Title: Pseudomonas putida PP_4030 (Enoyl-CoA hydratase/isomerase family protein) [Q88FQ7]

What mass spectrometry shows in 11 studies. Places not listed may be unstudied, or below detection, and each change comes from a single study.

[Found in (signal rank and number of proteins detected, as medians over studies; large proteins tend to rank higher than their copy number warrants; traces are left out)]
• cultured cells  rank 1100 of 2100 (9 studies, middle half 1000 to 1100)

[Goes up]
• engineered Pseudomonas putida KT2440 strain 2162 cells | fleQ deletion vs parent strain | 2x (n=4)
• engineered Pseudomonas putida KT2440 strain 2162 cells | gacA deletion vs parent strain | 2.7x (n=4)
• engineered Pseudomonas putida KT2440 strain grown in M9 minimal medium | L-malate added to D-alanine vs D-alanine alone | 4.3x (n=3)
• Pseudomonas putida KT2440 wild-type strain cultures | acetate vs glucose as carbon source | 3.5x (n=3)
• cells of engineered Pseudomonas putida KT2440 strains | evolved strain LSM1 vs parental strain JE3692, both in high sugar mixture medium | 5.6x (n=4)
• Pseudomonas putida KT2440 engineered strain 2595 | 48 h vs 8 h in tubes | 3.3x (n=3)

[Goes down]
• engineered Pseudomonas putida KT2440 strain grown in M9 minimal medium | p-coumarate added to D-alanine and L-malate vs D-alanine and L-malate alone | 3.9x (n=3)